IGLV9-49 – Immunoglobulin lambda variable 9-49, Homo sapiens [A0A0B4J1Y8]

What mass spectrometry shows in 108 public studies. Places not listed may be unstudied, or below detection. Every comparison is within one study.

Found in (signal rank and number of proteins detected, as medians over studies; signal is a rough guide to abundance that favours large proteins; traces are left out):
surgical drain fluid | #150 of 1700 (1 study)
drain fluid | #190 of 1500 (1 study)
tear fluid | #280 of 2400 (5 studies, 210 to 1600)
follicular fluid | #220 of 980 (1 study)
bronchoalveolar lavage fluid | #270 of 1400 (2 studies, 260 to 270)
blood plasma | #180 of 390 (34 studies, middle half 150 to 220)
blood serum | #190 of 400 (18 studies, middle half 160 to 210)
aqueous humor | #380 of 940 (4 studies, 270 to 740)
vitreous humor | #330 of 610 (2 studies, 290 to 380)
blood | #370 of 710 (1 study)
saliva | #410 of 760 (2 studies, 320 to 500)
cerebrospinal fluid | #560 of 1200 (8 studies, middle half 500 to 620)
uterine fluid | #850 of 2400 (1 study)
sputum | #900 of 2200 (2 studies, 690 to 1100)
carotid atherosclerotic plaque | #1500 of 4400 (1 study)
ocular surface | #950 of 1600 (1 study)
urine | #1200 of 2300 (2 studies, 1100 to 1400)
vertebra | #2200 of 5700 (1 study)
skin | #2100 of 5100 (2 studies, 1800 to 2400)
metastatic pancreatic ductal adenocarcinoma tumor | #2500 of 7000 (1 study)
lung | #2800 of 8800 (3 studies, 2700 to 5800)
skull bone marrow | #2000 of 4300 (1 study)
aortic valve | #2000 of 3800 (1 study)
pelvis bone marrow | #2400 of 5500 (1 study)
meninges | #1800 of 3100 (1 study)
skull | #2200 of 4200 (2 studies, 950 to 3400)
mitral valve | #1900 of 3000 (1 study)
vertebra bone marrow | #2800 of 5400 (1 study)
myocardium | #3000 of 6000 (1 study)
synovial membrane | #3400 of 7000 (1 study)
pelvis | #3000 of 5400 (1 study)
melanoma | #3000 of 4800 (1 study)
pancreatic tumor | #4600 of 8200 (2 studies, 3800 to 5400)
liver metastasis | #4500 of 7000 (1 study)
medulloblastoma | #5000 of 8200 (1 study)
medulloblastoma tumor | #5100 of 8300 (1 study)
head and neck squamous cell carcinoma tumor | #6100 of 9200 (1 study)
colorectal tumor | #6500 of 10000 (1 study)

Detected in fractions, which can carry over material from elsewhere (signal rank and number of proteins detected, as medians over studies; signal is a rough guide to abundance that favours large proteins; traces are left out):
blood plasma, depleted of abundant proteins | #500 of 3500 (2 studies, 250 to 760)

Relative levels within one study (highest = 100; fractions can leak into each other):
fractions of blood plasma: whole 100, extracellular vesicles 76

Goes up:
12 months of age vs 3 months of age — serum from infants in a mother-infant cohort — 1.9x (n=22)
primary ciliary dyskinesia vs cystic fibrosis before therapy — sputum of adults and adolescents — 1.9x (n=29)
reconditioning with whole blood vs decellularized — tissue-engineered human veins — 4.7x (n=15)

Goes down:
7 days storage vs immediate processing, citrate tube — large extracellular vesicles isolated from blood plasma of healthy adults — 9.5x (n=3)

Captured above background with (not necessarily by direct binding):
C5a peptidase pull-down vs GFP alone, undiluted plasma — Strep-Tactin pull-downs from pooled human blood plasma — 110x (n=3, technical repeats)
C5a peptidase pull-down vs GFP alone, plasma diluted to 50% — Strep-Tactin pull-downs from pooled human blood plasma — quantified only in C5AP 50% (n=3, technical repeats)

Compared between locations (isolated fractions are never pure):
skull vs vertebra — Homo sapiens — 1.8x lower (n=15)